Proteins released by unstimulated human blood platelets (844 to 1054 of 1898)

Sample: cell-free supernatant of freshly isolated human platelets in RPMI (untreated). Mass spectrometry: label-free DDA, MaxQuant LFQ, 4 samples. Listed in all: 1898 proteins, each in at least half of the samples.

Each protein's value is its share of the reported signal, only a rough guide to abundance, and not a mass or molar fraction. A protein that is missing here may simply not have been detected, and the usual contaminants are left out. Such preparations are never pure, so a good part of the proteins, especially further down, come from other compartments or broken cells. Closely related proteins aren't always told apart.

3-mercaptopyruvate sulfurtransferase (MPST): 36 ppm; Thioredoxin domain-containing protein 17 (TXNDC17): 36 ppm; Protein CDV3 homolog (CDV3): 35 ppm; Attractin (ATRN): 35 ppm; Glutamine amidotransferase-like class 1 domain-containing protein 3, mitochondrial (GATD3): 35 ppm; DnaJ homolog subfamily A member 2 (DNAJA2): 35 ppm; Acetyl-CoA acetyltransferase, cytosolic (ACAT2): 35 ppm; Cytochrome c oxidase subunit 6B1 (COX6B1): 35 ppm, found in 3 of 4; 26S proteasome non-ATPase regulatory subunit 11 (PSMD11): 35 ppm; Cytochrome c oxidase subunit 6C (COX6C): 35 ppm; Xylosyltransferase 2 (XYLT2): 34 ppm; Annexin A1 (ANXA1): 34 ppm; 26S proteasome non-ATPase regulatory subunit 6 (PSMD6): 34 ppm; Immunoglobulin heavy constant alpha 2 (A2m marker) (IGHA2): 34 ppm, found in 3 of 4; Kinesin light chain 1 (KLC1): 34 ppm; Apoptosis-inducing factor 1, mitochondrial (AIFM1): 34 ppm; Acid ceramidase (ASAH1): 34 ppm; Coatomer subunit beta (COPB1): 34 ppm; Tyrosine-protein phosphatase non-receptor type 11 (PTPN11): 34 ppm; Transmembrane emp24 domain-containing protein 10 (TMED10): 34 ppm; Cytoplasmic aconitate hydratase (ACO1): 33 ppm.
WAS/WASL-interacting protein family member 1 (WIPF1): 33 ppm; Trans-Golgi network integral membrane protein 2 (TGOLN2): 33 ppm; Calcium/calmodulin-dependent protein kinase type 1 (CAMK1): 33 ppm; Immunoglobulin heavy constant delta (IGHD): 33 ppm; ATPase GET3 (GET3): 33 ppm; CKLF-like MARVEL transmembrane domain-containing protein 6 (CMTM6): 33 ppm, found in 2 of 4; Protein phosphatase 1F (PPM1F): 33 ppm; Heterogeneous nuclear ribonucleoprotein Q (SYNCRIP): 33 ppm; Membrane cofactor protein (CD46): 33 ppm; Proteasome subunit beta type-3 (PSMB3): 33 ppm; Rho GTPase-activating protein 6 (ARHGAP6): 33 ppm; Apolipoprotein C-III (APOC3): 32 ppm, found in 3 of 4; Glutamate--cysteine ligase regulatory subunit (GCLM): 32 ppm; Beta-hexosaminidase subunit beta (HEXB): 32 ppm; SH3 domain-binding glutamic acid-rich-like protein 2 (SH3BGRL2): 32 ppm; Galectin-7 (LGALS7): 32 ppm; Inositol monophosphatase 1 (IMPA1): 32 ppm; Protein NipSnap homolog 3A (NIPSNAP3A): 31 ppm; 1,4-alpha-glucan-branching enzyme (GBE1): 31 ppm; Protein kinase C alpha type (PRKCA): 31 ppm; GTP:AMP phosphotransferase AK3, mitochondrial (AK3): 31 ppm.
26S proteasome regulatory subunit 7 (PSMC2): 31 ppm; AP-1 complex subunit beta-1 (AP1B1): 31 ppm; Vesicle-associated membrane protein 3 (VAMP3/VAMP2): 31 ppm; 28 kDa heat- and acid-stable phosphoprotein (PDAP1): 31 ppm; Alpha-adducin (ADD1): 31 ppm; Arf-GAP with SH3 domain, ANK repeat and PH domain-containing protein 1 (ASAP1): 31 ppm; Succinyl-CoA:3-ketoacid coenzyme A transferase 1, mitochondrial (OXCT1): 30 ppm; Aldehyde dehydrogenase family 16 member A1 (ALDH16A1): 30 ppm; ADP-ribosylation factor 4 (ARF4): 30 ppm; Tryptophan--tRNA ligase, cytoplasmic (WARS1): 30 ppm; Sortilin (SORT1): 30 ppm; Dystroglycan 1 (DAG1): 30 ppm; Phosphatidate cytidylyltransferase 2 (CDS2): 30 ppm; Thiosulfate sulfurtransferase (TST): 30 ppm; Cytochrome c oxidase subunit 5B, mitochondrial (COX5B): 30 ppm; Putative hydrolase DDAH2 (DDAH2): 30 ppm; Importin-5 (IPO5): 30 ppm; Clathrin light chain B (CLTB): 30 ppm; Phosphatidylinositol transfer protein beta isoform (PITPNB): 29 ppm; Plexin-A4 (PLXNA4): 29 ppm, found in 2 of 4; CD99 antigen (CD99): 29 ppm.
Thioredoxin-related transmembrane protein 1 (TMX1): 29 ppm; 26S proteasome non-ATPase regulatory subunit 13 (PSMD13): 29 ppm; Exportin-1 (XPO1): 29 ppm; Glutamate dehydrogenase 1, mitochondrial (GLUD1/GLUD2): 29 ppm; Uroporphyrinogen decarboxylase (UROD): 29 ppm; Rap1 GTPase-GDP dissociation stimulator 1 (RAP1GDS1): 29 ppm; 4-trimethylaminobutyraldehyde dehydrogenase (ALDH9A1): 29 ppm; Carnitine O-palmitoyltransferase 1, liver isoform (CPT1A): 29 ppm; Cystatin-C (CST3): 29 ppm; Putative transmembrane protein INAFM2 (INAFM2): 29 ppm; Exportin-2 (CSE1L): 29 ppm; Programmed cell death protein 10 (PDCD10): 29 ppm; Serine/threonine-protein kinase MRCK beta (CDC42BPB): 29 ppm, found in 3 of 4; Transmembrane 9 superfamily member 2 (TM9SF2): 29 ppm; Serine/threonine-protein kinase TAO1 (TAOK1): 29 ppm; Thioredoxin reductase 1, cytoplasmic (TXNRD1): 28 ppm; Cytochrome b-c1 complex subunit 2, mitochondrial (UQCRC2): 28 ppm; Ras-related protein Rap-2b (RAP2B): 28 ppm; Ubiquitin-conjugating enzyme E2 K (UBE2K): 28 ppm; Actin nucleation-promoting factor WAS (WAS): 28 ppm; Hydroxyacylglutathione hydrolase, mitochondrial (HAGH): 28 ppm.
Guanine nucleotide-binding protein subunit alpha-13 (GNA13): 28 ppm; ADAM DEC1 (ADAMDEC1): 28 ppm; Ras-related protein Rab-6A (RAB6A): 28 ppm, found in 3 of 4; A0A0A0MPA0: 28 ppm, found in 3 of 4; BH3-interacting domain death agonist (BID): 28 ppm, found in 3 of 4; Peptidyl-prolyl cis-trans isomerase FKBP2 (FKBP2): 28 ppm; General vesicular transport factor p115 (USO1): 27 ppm; AP-1 complex subunit gamma-1 (AP1G1): 27 ppm; Basigin (BSG): 27 ppm; CYFIP-related Rac1 interactor B (CYRIB): 27 ppm; Choline transporter-like protein 1 (SLC44A1): 27 ppm; Beta-1-syntrophin (SNTB1): 27 ppm; Sorting nexin-2 (SNX2): 27 ppm; Exportin-7 (XPO7): 27 ppm; S-adenosylhomocysteine hydrolase-like protein 1 (AHCYL1): 27 ppm; ADP/ATP translocase 2 (SLC25A5): 27 ppm; Secretory carrier-associated membrane protein 2 (SCAMP2): 27 ppm; Aldo-keto reductase family 1 member B1 (AKR1B1): 27 ppm; Dual adapter for phosphotyrosine and 3-phosphotyrosine and 3-phosphoinositide (DAPP1): 27 ppm; Pre-mRNA-processing factor 19 (PRPF19): 27 ppm, found in 2 of 4; Zinc finger CCCH-type antiviral protein 1 (ZC3HAV1): 27 ppm.
Nuclear protein localization protein 4 homolog (NPLOC4): 26 ppm; Ras-related protein Rab-5B (RAB5B): 26 ppm; Exopolyphosphatase PRUNE1 (PRUNE1): 26 ppm; Tumor susceptibility gene 101 protein (TSG101): 26 ppm; Vesicle-associated membrane protein-associated protein B/C (VAPB): 26 ppm; Cathepsin B (CTSB): 26 ppm; Cytochrome b-c1 complex subunit Rieske, mitochondrial (UQCRFS1/UQCRFS1P1): 26 ppm; Myc target protein 1 (MYCT1): 26 ppm; Glutathione peroxidase 3 (GPX3): 26 ppm, found in 3 of 4; 26S proteasome non-ATPase regulatory subunit 1 (PSMD1): 26 ppm; V-type proton ATPase subunit B, brain isoform (ATP6V1B2): 25 ppm; Inorganic pyrophosphatase 2, mitochondrial (PPA2): 25 ppm; Ubiquitin thioesterase OTUB1 (OTUB1): 25 ppm; Stromal cell-derived factor 1 (CXCL12): 25 ppm; Reticulon-2 (RTN2): 25 ppm; Copine-3 (CPNE3): 25 ppm; Inositol 1,4,5-trisphosphate-gated calcium channel ITPR1 (ITPR1): 25 ppm; S-methyl-5'-thioadenosine phosphorylase (MTAP): 25 ppm; Immunoglobulin lambda variable 8-61 (IGLV8-61): 25 ppm, found in 2 of 4; Calpastatin (CAST): 25 ppm, found in 3 of 4; Proteolipid protein 2 (PLP2): 25 ppm, found in 3 of 4.
CD109 antigen (CD109): 25 ppm; Regulator of cell cycle RGCC (RGCC): 25 ppm; Rap1 GTPase-activating protein 2 (RAP1GAP2): 25 ppm; Serine/threonine-protein kinase 4 (STK4): 25 ppm; Hepatoma-derived growth factor (HDGF): 25 ppm; Tubulin alpha-1C chain (TUBA1C): 24 ppm; Dolichyl-diphosphooligosaccharide--protein glycosyltransferase subunit STT3B (STT3B): 24 ppm; MICOS complex subunit MIC19 (CHCHD3): 24 ppm, found in 3 of 4; D-glucuronyl C5-epimerase (GLCE): 24 ppm; Scavenger receptor class F member 1 (SCARF1): 24 ppm; Serine/threonine-protein phosphatase PP1-beta catalytic subunit (PPP1CB): 24 ppm; Eukaryotic translation initiation factor 3 subunit H (EIF3H): 24 ppm; Protein transport protein Sec31A (SEC31A): 24 ppm; Ribosome maturation protein SBDS (SBDS): 24 ppm; Peptidyl-prolyl cis-trans isomerase FKBP3 (FKBP3): 24 ppm; Succinate--CoA ligase [ADP-forming] subunit beta, mitochondrial (SUCLA2): 24 ppm; 2,4-dienoyl-CoA reductase [(3E)-enoyl-CoA-producing], mitochondrial (DECR1): 24 ppm; GTP-binding protein Rheb (RHEB): 24 ppm; Coatomer subunit gamma-1 (COPG1): 24 ppm; AP-2 complex subunit mu (AP2M1): 24 ppm; Perilipin-3 (PLIN3): 24 ppm.
Vacuolar protein sorting-associated protein 26B (VPS26B): 24 ppm; Ras-related protein Rab-37 (RAB37): 24 ppm; C-Maf-inducing protein (CMIP): 24 ppm; 3'(2'),5'-bisphosphate nucleotidase 1 (BPNT1): 24 ppm; Protein ERGIC-53 (LMAN1): 24 ppm, found in 3 of 4; Protein LYRIC (MTDH): 24 ppm; Ubiquitin carboxyl-terminal hydrolase 15 (USP15): 24 ppm; Succinate dehydrogenase [ubiquinone] flavoprotein subunit, mitochondrial (SDHA): 24 ppm; 3-hydroxyacyl-CoA dehydrogenase type-2 (HSD17B10): 24 ppm; Ribose-phosphate pyrophosphokinase 1 (PRPS1): 24 ppm; F-box only protein 50 (NCCRP1): 24 ppm; COP9 signalosome complex subunit 4 (COPS4): 24 ppm; ADP-ribosylation factor 5 (ARF5): 24 ppm; Eukaryotic translation initiation factor 3 subunit B (EIF3B): 23 ppm; Protein POF1B (POF1B): 23 ppm; CXXC motif containing zinc binding protein (CZIB): 23 ppm; Kallistatin (SERPINA4): 23 ppm; Prenylcysteine oxidase 1-like (PCYOX1L): 23 ppm; Dolichyl-diphosphooligosaccharide--protein glycosyltransferase subunit DAD1 (DAD1): 23 ppm; RUN and FYVE domain-containing protein 1 (RUFY1): 23 ppm; Syntaxin-binding protein 5 (STXBP5): 23 ppm, found in 3 of 4.
Torsin-4A (TOR4A): 23 ppm; Histone H2B type 1-K (H2BC12): 23 ppm; ADP-sugar pyrophosphatase (NUDT5): 23 ppm; Complement component 1 Q subcomponent-binding protein, mitochondrial (C1QBP): 23 ppm; C4b-binding protein beta chain (C4BPB): 23 ppm, found in 3 of 4; Probable non-functional immunoglobulin heavy variable 3-35 (IGHV3-35): 23 ppm, found in 3 of 4; Dynein light chain 1, cytoplasmic (DYNLL1): 23 ppm, found in 2 of 4; Insulin-like growth factor-binding protein 3 (IGFBP3): 23 ppm; 26S proteasome non-ATPase regulatory subunit 14 (PSMD14): 23 ppm; Eukaryotic translation initiation factor 2 subunit 2 (EIF2S2): 23 ppm; Extended synaptotagmin-2 (ESYT2): 22 ppm; Proteasome subunit beta type-9 (PSMB9): 22 ppm; RNA-binding protein FXR1 (FXR1): 22 ppm, found in 3 of 4; Peroxisomal acyl-coenzyme A oxidase 1 (ACOX1): 22 ppm; Peptidyl-prolyl cis-trans isomerase FKBP5 (FKBP5): 22 ppm; Linker for activation of T-cells family member 1 (LAT): 22 ppm; Microtubule-associated protein 4 (MAP4): 22 ppm; Zinc finger Ran-binding domain-containing protein 2 (ZRANB2): 22 ppm, found in 3 of 4; Phospholipase A-2-activating protein (PLAA): 22 ppm; Apolipoprotein M (APOM): 22 ppm, found in 2 of 4; (E3-independent) E2 ubiquitin-conjugating enzyme (UBE2O): 22 ppm.
Mechanosensitive cation channel TMEM63A (TMEM63A): 22 ppm, found in 3 of 4; Glycogenin-1 (GYG1): 22 ppm; Ras-related protein Ral-A (RALA): 22 ppm; Proteasome activator complex subunit 2 (PSME2): 22 ppm; P2X purinoceptor 1 (P2RX1): 22 ppm; Biotinidase (BTD): 22 ppm, found in 3 of 4; Stathmin (STMN1): 22 ppm; ATP-dependent RNA helicase DDX3X (DDX3X): 21 ppm; Gasdermin-A (GSDMA): 21 ppm; Copine-1 (CPNE1): 21 ppm, found in 3 of 4; Synaptosomal-associated protein 29 (SNAP29): 21 ppm; Focal adhesion kinase 1 (PTK2): 21 ppm; Nucleolar and coiled-body phosphoprotein 1 (NOLC1): 21 ppm; Vesicle-fusing ATPase (NSF): 21 ppm; Complement C1r subcomponent-like protein (C1RL): 21 ppm, found in 3 of 4; Vesicle-associated membrane protein 7 (VAMP7): 21 ppm; Low molecular weight phosphotyrosine protein phosphatase (ACP1): 21 ppm, found in 3 of 4; Serpin A12 (SERPINA12): 21 ppm, found in 2 of 4; Plastin-3 (PLS3): 21 ppm; Putative peptidyl-tRNA hydrolase PTRHD1 (PTRHD1): 21 ppm; Importin-7 (IPO7): 21 ppm.
Prolyl endopeptidase (PREP): 21 ppm.